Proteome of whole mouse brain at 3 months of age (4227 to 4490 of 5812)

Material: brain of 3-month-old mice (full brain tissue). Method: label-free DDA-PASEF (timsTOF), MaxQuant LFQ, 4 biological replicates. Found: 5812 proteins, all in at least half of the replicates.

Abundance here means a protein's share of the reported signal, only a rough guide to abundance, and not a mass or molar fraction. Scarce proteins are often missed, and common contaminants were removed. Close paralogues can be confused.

4227. Tmem38a, Trimeric intracellular cation channel type A — 18 ppm
4228. Nsg2, Neuronal vesicle trafficking-associated protein 2 — 18 ppm
4229. Bbs1, BBSome complex member BBS1 — 18 ppm
4230. Serpina3k, Serine protease inhibitor A3K — 18 ppm
4231. Npl, N-acetylneuraminate lyase — 18 ppm
4232. Scly, Selenocysteine lyase — 18 ppm
4233. Abcg2, Broad substrate specificity ATP-binding cassette transporter ABCG2 — 18 ppm
4234. Rnf114, E3 ubiquitin-protein ligase RNF114 — 18 ppm
4235. Arl15, ADP-ribosylation factor-like protein 15 — 18 ppm
4236. Uck1, Uridine-cytidine kinase 1 — 18 ppm
4237. Smim20, Small integral membrane protein 20 — 18 ppm
4238. Fam168a, Protein FAM168A — 18 ppm
4239. Ranbp6, Ran-binding protein 6 — 18 ppm
4240. Dennd4b, DENN domain-containing protein 4B — 18 ppm
4241. Pbx1, Pre-B-cell leukemia transcription factor 1 — 18 ppm
4242. Pla2g15, Lysosomal phospholipase A and acyltransferase — 18 ppm
4243. Epg5, Ectopic P granules protein 5 homolog — 18 ppm
4244. Q9CYS6, Uncharacterized protein C2orf72 homolog — 18 ppm
4245. Hmga1, High mobility group protein HMG-I/HMG-Y — 18 ppm
4246. Rims2, Regulating synaptic membrane exocytosis protein 2 — 18 ppm
4247. Polr2d, DNA-directed RNA polymerase II subunit RPB4 — 18 ppm
4248. Atg9a, Autophagy-related protein 9A — 18 ppm
4249. Q6PIU9, Uncharacterized protein FLJ45252 homolog — 18 ppm
4250. Trip12, E3 ubiquitin-protein ligase TRIP12 — 18 ppm
4251. Fdx2, Ferredoxin-2, mitochondrial — 18 ppm
4252. Smg9, Nonsense-mediated mRNA decay factor SMG9 — 18 ppm
4253. Asic1, Acid-sensing ion channel 1 — 18 ppm
4254. Ap1s2, AP-1 complex subunit sigma-2 — 18 ppm
4255. Ythdf2, YTH domain-containing family protein 2 — 18 ppm
4256. Fadd, FAS-associated death domain protein — 18 ppm
4257. Cers2, Ceramide synthase 2 — 18 ppm
4258. Q9D9H8, Mitochondrial protein C2orf69 homolog — 18 ppm
4259. Ndufaf5, Arginine-hydroxylase NDUFAF5, mitochondrial — 18 ppm
4260. Irs2, Insulin receptor substrate 2 — 18 ppm
4261. Acox3, Peroxisomal acyl-coenzyme A oxidase 3 — 18 ppm
4262. Gfra1, GDNF family receptor alpha-1 — 18 ppm
4263. Nup98, Nuclear pore complex protein Nup98-Nup96 — 18 ppm
4264. Spock1, Testican-1 — 18 ppm
4265. Myo1b, Unconventional myosin-Ib — 18 ppm
4266. Mrpl50, Large ribosomal subunit protein mL50 — 18 ppm
4267. Mtmr6, Phosphatidylinositol-3,5-bisphosphate 3-phosphatase MTMR6 — 18 ppm
4268. Fbxl20, F-box/LRR-repeat protein 20 — 18 ppm
4269. Cyth3, Cytohesin-3 — 18 ppm
4270. Cd2ap, CD2-associated protein — 18 ppm
4271. Tmem222, Transmembrane protein 222 — 18 ppm
4272. Angel2, Protein angel homolog 2 — 18 ppm
4273. Hecw2, E3 ubiquitin-protein ligase HECW2 — 18 ppm
4274. Tmem240, Transmembrane protein 240 — 18 ppm
4275. Tspyl4, Testis-specific Y-encoded-like protein 4 — 18 ppm
4276. Fen1, Flap endonuclease 1 — 18 ppm
4277. Ppp2r2c, Serine/threonine-protein phosphatase 2A 55 kDa regulatory subunit B gamma isoform — 17 ppm
4278. Dnmt3a, DNA (cytosine-5)-methyltransferase 3A — 17 ppm
4279. Cyp2j9, unspecific monooxygenase — 17 ppm
4280. Ankrd29, Ankyrin repeat domain 29 — 17 ppm
4281. Ajap1, Adherens junction-associated protein 1 — 17 ppm
4282. Ppp4r4, Serine/threonine-protein phosphatase 4 regulatory subunit 4 — 17 ppm
4283. Lrrc73, Leucine-rich repeat-containing protein 73 — 17 ppm
4284. Rab3ip, Rab-3A-interacting protein — 17 ppm
4285. Iqsec2, IQ motif and SEC7 domain-containing protein 2 — 17 ppm
4286. Srxn1, Sulfiredoxin-1 — 17 ppm
4287. Qrich1, Transcriptional regulator QRICH1 — 17 ppm
4288. Magi3, Membrane-associated guanylate kinase, WW and PDZ domain-containing protein 3 — 17 ppm
4289. Exd2, Exonuclease 3'-5' domain-containing protein 2 — 17 ppm
4290. Nudt16, U8 snoRNA-decapping enzyme — 17 ppm
4291. Exosc5, Exosome complex component RRP46 — 17 ppm
4292. Tbc1d10a, TBC1 domain family member 10A — 17 ppm
4293. Apc, Adenomatous polyposis coli protein — 17 ppm
4294. Srpra, Signal recognition particle receptor subunit alpha — 17 ppm
4295. Rgs17, Regulator of G-protein signaling 17 — 17 ppm
4296. Traf3, TNF receptor-associated factor 3 — 17 ppm
4297. Crtac1, Cartilage acidic protein 1 — 17 ppm
4298. Rnf121, E3 ubiquitin ligase Rnf121 — 17 ppm
4299. Trpm3, Transient receptor potential cation channel subfamily M member 3 — 17 ppm
4300. Sema4d, Semaphorin-4D — 17 ppm
4301. Kdm1a, Lysine-specific histone demethylase 1A — 17 ppm
4302. Nop58, Nucleolar protein 58 — 17 ppm
4303. Cdkn2aip, CDKN2A-interacting protein — 17 ppm
4304. Zpr1, Zinc finger protein ZPR1 — 17 ppm
4305. Drap1, Dr1-associated corepressor — 17 ppm
4306. Plekha5, Pleckstrin homology domain containing, family A member 5 — 17 ppm
4307. Flnb, Filamin-B — 17 ppm
4308. Itgam, Integrin alpha-M — 17 ppm
4309. Hax1, HCLS1-associated protein X-1 — 17 ppm
4310. Niban1, Protein Niban 1 — 17 ppm
4311. Stra6, Receptor for retinol uptake STRA6 — 17 ppm
4312. Lclat1, Lysocardiolipin acyltransferase 1 — 17 ppm
4313. Tbc1d4, TBC1 domain family member 4 — 17 ppm
4314. Hs1bp3, HCLS1-binding protein 3 — 17 ppm
4315. Bmpr2, Bone morphogenetic protein receptor type-2 — 17 ppm
4316. Adgrl2, Adhesion G protein-coupled receptor L2 — 17 ppm
4317. Tspo, Translocator protein — 17 ppm
4318. Ccdc51, Mitochondrial potassium channel — 17 ppm
4319. Wdr45, WD repeat domain phosphoinositide-interacting protein 4 — 17 ppm
4320. Ttc9c, Tetratricopeptide repeat protein 9C — 17 ppm
4321. Nucb2, Nucleobindin-2 — 17 ppm
4322. Fkbp15, FK506-binding protein 15 — 17 ppm
4323. Msto1, Protein misato homolog 1 — 17 ppm
4324. Snrnp40, U5 small nuclear ribonucleoprotein 40 kDa protein — 17 ppm
4325. Tle5, TLE family member 5 — 17 ppm
4326. Atf2, Cyclic AMP-dependent transcription factor ATF-2 — 17 ppm
4327. Fam171b, Protein FAM171B — 17 ppm
4328. Nasp, Nuclear autoantigenic sperm protein — 17 ppm
4329. Gjc2, Gap junction gamma-2 protein — 17 ppm
4330. Mapkap1, Target of rapamycin complex 2 subunit MAPKAP1 — 17 ppm
4331. Galnt2, Polypeptide N-acetylgalactosaminyltransferase 2 — 17 ppm
4332. Bckdk, Branched-chain alpha-ketoacid dehydrogenase kinase — 17 ppm
4333. Ciao1, Probable cytosolic iron-sulfur protein assembly protein CIAO1 — 17 ppm
4334. Xkr7, XK-related protein 7 — 17 ppm
4335. Gosr2, Golgi SNAP receptor complex member 2 — 17 ppm
4336. Asphd1, Aspartate beta-hydroxylase domain-containing protein 1 — 17 ppm
4337. Ap3b1, AP-3 complex subunit beta-1 — 17 ppm
4338. Ssr1, Translocon-associated protein subunit alpha — 17 ppm
4339. Chmp1a, Charged multivesicular body protein 1a — 17 ppm
4340. Tnfaip8, Tumor necrosis factor alpha-induced protein 8 — 17 ppm
4341. Smu1, WD40 repeat-containing protein SMU1 — 17 ppm
4342. Mrpl4, Large ribosomal subunit protein uL4m — 17 ppm
4343. Ubap2, Ubiquitin-associated protein 2 — 17 ppm
4344. Ctps2, CTP synthase 2 — 17 ppm
4345. Trim36, E3 ubiquitin-protein ligase Trim36 — 17 ppm
4346. Dhx36, ATP-dependent DNA/RNA helicase DHX36 — 17 ppm
4347. Mipep, Mitochondrial intermediate peptidase — 17 ppm
4348. Rbm12, RNA-binding protein 12 — 17 ppm
4349. Lysmd2, LysM and putative peptidoglycan-binding domain-containing protein 2 — 17 ppm
4350. Chmp2a, Charged multivesicular body protein 2a — 17 ppm
4351. Arhgef6, Rho guanine nucleotide exchange factor 6 — 17 ppm
4352. Prp4k, Serine/threonine-protein kinase PRP4 homolog — 17 ppm
4353. Znf326, DBIRD complex subunit ZNF326 — 17 ppm
4354. Wdr45b, WD repeat domain phosphoinositide-interacting protein 3 — 17 ppm
4355. Smim12, Small integral membrane protein 12 — 17 ppm
4356. Wapl, Wings apart-like protein homolog — 17 ppm
4357. Hhatl, Protein-cysteine N-palmitoyltransferase HHAT-like protein — 17 ppm
4358. Znf598, E3 ubiquitin-protein ligase ZNF598 — 17 ppm
4359. Tlk1, Serine/threonine-protein kinase tousled-like 1 — 17 ppm
4360. Kbtbd2, Kelch repeat and BTB domain-containing protein 2 — 17 ppm
4361. Irf2bp2, Interferon regulatory factor 2-binding protein 2 — 17 ppm
4362. Cptp, Ceramide-1-phosphate transfer protein — 17 ppm
4363. Ttc38, Tetratricopeptide repeat protein 38 — 17 ppm
4364. Ncbp1, Nuclear cap-binding protein subunit 1 — 17 ppm
4365. Hddc3, Guanosine-3',5'-bis(diphosphate) 3'-pyrophosphohydrolase MESH1 — 17 ppm
4366. Ntsr2, Neurotensin receptor type 2 — 17 ppm
4367. Agps, Alkyldihydroxyacetonephosphate synthase, peroxisomal — 17 ppm
4368. Ctdp1, RNA polymerase II subunit A C-terminal domain phosphatase — 17 ppm
4369. Ctu2, Cytoplasmic tRNA 2-thiolation protein 2 — 17 ppm
4370. Pex3, Peroxisomal biogenesis factor 3 — 16 ppm
4371. Mrps17, Small ribosomal subunit protein uS17m — 16 ppm
4372. Mrps5, Small ribosomal subunit protein uS5m — 16 ppm
4373. Cacna1b, Voltage-dependent N-type calcium channel subunit alpha-1B — 16 ppm
4374. Mrpl19, Large ribosomal subunit protein bL19m — 16 ppm
4375. Ubash3b, Ubiquitin-associated and SH3 domain-containing protein B — 16 ppm
4376. Alg10b, Dol-P-Glc:Glc(2)Man(9)GlcNAc(2)-PP-Dol alpha-1,2-glucosyltransferase — 16 ppm
4377. Coro6, Coronin-6 — 16 ppm
4378. Lrrc4c, Leucine-rich repeat-containing protein 4C — 16 ppm
4379. Dennd11, DENN domain-containing protein 11 — 16 ppm
4380. Odr4, Protein odr-4 homolog — 16 ppm
4381. Tex2, Testis-expressed protein 2 — 16 ppm
4382. Phkg2, Phosphorylase b kinase gamma catalytic chain, liver/testis isoform — 16 ppm
4383. Ramac, RNA guanine-N7 methyltransferase activating subunit — 16 ppm
4384. Cnn1, Calponin-1 — 16 ppm
4385. Raly, RNA-binding protein Raly — 16 ppm
4386. Begain, Brain-enriched guanylate kinase-associated protein — 16 ppm
4387. Sntb2, Beta-2-syntrophin — 16 ppm
4388. Ddx21, Nucleolar RNA helicase 2 — 16 ppm
4389. Tbl1xr1, F-box-like/WD repeat-containing protein TBL1XR1 — 16 ppm
4390. Nelfa, Negative elongation factor A — 16 ppm
4391. Cnot7, CCR4-NOT transcription complex subunit 7 — 16 ppm
4392. Homer2, Homer protein homolog 2 — 16 ppm
4393. Snw1, SNW domain-containing protein 1 — 16 ppm
4394. Nrp2, Neuropilin-2 — 16 ppm
4395. Prkg1, cGMP-dependent protein kinase 1 — 16 ppm
4396. Rps6ka3, Ribosomal protein S6 kinase alpha-3 — 16 ppm
4397. Cpq, Carboxypeptidase Q — 16 ppm
4398. Fip1l1, Pre-mRNA 3'-end-processing factor FIP1 — 16 ppm
4399. Hs2st1, Heparan sulfate 2-O-sulfotransferase 1 — 16 ppm
4400. Sash1, SAM and SH3 domain-containing protein 1 — 16 ppm
4401. Mrpl54, Large ribosomal subunit protein mL54 — 16 ppm
4402. Serpini1, Neuroserpin — 16 ppm
4403. Enpp2, Autotaxin — 16 ppm
4404. Tk2, Thymidine kinase 2, mitochondrial — 16 ppm
4405. Smpd2, Sphingomyelin phosphodiesterase 2 — 16 ppm
4406. Tle1/Tle4, Transducin-like enhancer protein 1 — 16 ppm
4407. Prpf40a, Pre-mRNA-processing factor 40 homolog A — 16 ppm
4408. Ccp110, Centriolar coiled-coil protein of 110 kDa — 16 ppm
4409. Grik3, Glutamate receptor ionotropic, kainate 3 — 16 ppm
4410. Amfr, E3 ubiquitin-protein ligase AMFR — 16 ppm
4411. Itga6, Integrin alpha-6 — 16 ppm
4412. Ankib1, Ankyrin repeat and IBR domain-containing protein 1 — 16 ppm
4413. Mrps18b, Small ribosomal subunit protein mS40 — 16 ppm
4414. Ago1, Protein argonaute-1 — 16 ppm
4415. Ubap1, Ubiquitin-associated protein 1 — 16 ppm
4416. Btd, Biotinidase — 16 ppm
4417. Ythdc2, 3'-5' RNA helicase YTHDC2 — 16 ppm
4418. Fam185a, Protein FAM185A — 16 ppm
4419. Kcnq2, Potassium voltage-gated channel subfamily KQT member 2 — 16 ppm
4420. Nars2, Asparaginyl-tRNA synthetase — 16 ppm
4421. Gskip, GSK3B-interacting protein — 16 ppm
4422. Phlpp1, PH domain leucine-rich repeat-containing protein phosphatase 1 — 16 ppm
4423. Pnpla6, Patatin-like phospholipase domain-containing protein 6 — 16 ppm
4424. Znf428, Zinc finger protein 428 — 16 ppm
4425. Prorsd1, Prolyl-tRNA synthetase associated domain-containing protein 1 — 16 ppm
4426. Elac2, Zinc phosphodiesterase ELAC protein 2 — 16 ppm
4427. Snx15, Sorting nexin-15 — 16 ppm
4428. Memo1, Protein MEMO1 — 16 ppm
4429. Ankrd46, Ankyrin repeat domain-containing protein 46 — 16 ppm
4430. Nenf, Neudesin — 16 ppm
4431. Rrm2b, Ribonucleoside-diphosphate reductase subunit M2 B — 16 ppm
4432. Sco2, Protein SCO2 homolog, mitochondrial — 16 ppm
4433. Tmed5, Transmembrane emp24 domain-containing protein 5 — 16 ppm
4434. Vps13d, Vacuolar protein sorting 13D — 16 ppm
4435. Pdzd11, PDZ domain-containing protein 11 — 16 ppm
4436. Grid1, Glutamate receptor ionotropic, delta-1 — 16 ppm
4437. Scfd2, Sec1 family domain-containing protein 2 — 16 ppm
4438. Adcy6, Adenylate cyclase type 6 — 16 ppm
4439. Mrps24, Small ribosomal subunit protein uS3m — 16 ppm
4440. Rit2, GTP-binding protein Rit2 — 16 ppm
4441. Enpp1, Ectonucleotide pyrophosphatase/phosphodiesterase family member 1 — 16 ppm
4442. Abca5, Cholesterol transporter ABCA5 — 16 ppm
4443. Upf3b, UPF3 regulator of nonsense transcripts homolog B (yeast) — 16 ppm
4444. Q9CYI0, Protein Njmu-R1 — 16 ppm
4445. Mrps14, Small ribosomal subunit protein uS14m — 16 ppm
4446. Strada, STE20-related kinase adapter protein alpha — 16 ppm
4447. Yme1l1, ATP-dependent zinc metalloprotease YME1L1 — 16 ppm
4448. Kctd8, BTB/POZ domain-containing protein KCTD8 — 16 ppm
4449. Kit, Mast/stem cell growth factor receptor Kit — 16 ppm
4450. Rcan2, Calcipressin-2 — 16 ppm
4451. Q9CPS8, Small membrane A-kinase anchor protein — 16 ppm
4452. Ahsg, Alpha-2-HS-glycoprotein — 16 ppm
4453. Ttc5, Tetratricopeptide repeat protein 5 — 16 ppm
4454. Cpsf3, Cleavage and polyadenylation specificity factor subunit 3 — 16 ppm
4455. Csnk1g1, Casein kinase I isoform gamma-1 — 16 ppm
4456. Nsmf, NMDA receptor synaptonuclear signaling and neuronal migration factor — 16 ppm
4457. Rnf170, E3 ubiquitin-protein ligase RNF170 — 15 ppm
4458. Cdc37l1, Hsp90 co-chaperone Cdc37-like 1 — 15 ppm
4459. Cttnbp2nl, CTTNBP2 N-terminal-like protein — 15 ppm
4460. Txnl4a, Thioredoxin-like protein 4A — 15 ppm
4461. Nkiras1, NF-kappa-B inhibitor-interacting Ras-like protein 1 — 15 ppm
4462. Avp/Oxt, Vasopressin-neurophysin 2-copeptin — 15 ppm
4463. Tmem160, Transmembrane protein 160 — 15 ppm
4464. Nudt18, 8-oxo-dGDP phosphatase NUDT18 — 15 ppm
4465. Mast3, Microtubule-associated serine/threonine-protein kinase 3 — 15 ppm
4466. Slc13a3, Na(+)/dicarboxylate cotransporter 3 — 15 ppm
4467. Nexn, Nexilin — 15 ppm
4468. Lysmd1, LysM and putative peptidoglycan-binding domain-containing protein 1 — 15 ppm
4469. Ube2b, Ubiquitin-conjugating enzyme E2 B — 15 ppm
4470. Akt2, RAC-beta serine/threonine-protein kinase — 15 ppm
4471. Coq7, NADPH-dependent 3-demethoxyubiquinone 3-hydroxylase, mitochondrial — 15 ppm
4472. Lage3, EKC/KEOPS complex subunit Lage3 — 15 ppm
4473. Dennd1a, DENN domain-containing protein 1A — 15 ppm
4474. Pold1, DNA polymerase delta catalytic subunit — 15 ppm
4475. Fam3c, Protein FAM3C — 15 ppm
4476. Chat, Choline O-acetyltransferase — 15 ppm
4477. Bud31, Protein BUD31 homolog — 15 ppm
4478. Ciao2b, Cytosolic iron-sulfur assembly component 2B — 15 ppm
4479. Dnajb6, DnaJ homolog subfamily B member 6 — 15 ppm
4480. Znfx1, NFX1-type zinc finger-containing protein 1 — 15 ppm
4481. Scn8a, Sodium channel protein type 8 subunit alpha — 15 ppm
4482. Fastkd2, FAST kinase domain-containing protein 2, mitochondrial — 15 ppm
4483. Usp30, Ubiquitin carboxyl-terminal hydrolase 30 — 15 ppm
4484. Jak1, Tyrosine-protein kinase JAK1 — 15 ppm
4485. Phactr2, Phosphatase and actin regulator — 15 ppm
4486. Parp1, Poly [ADP-ribose] polymerase 1 — 15 ppm
4487. Micall1, MICAL-like protein 1 — 15 ppm
4488. Zfyve9, Zinc finger FYVE domain-containing protein — 15 ppm
4489. Ferry3, FERRY endosomal RAB5 effector complex subunit 3 — 15 ppm
4490. Abcb10, ATP-binding cassette sub-family B member 10, mitochondrial — 15 ppm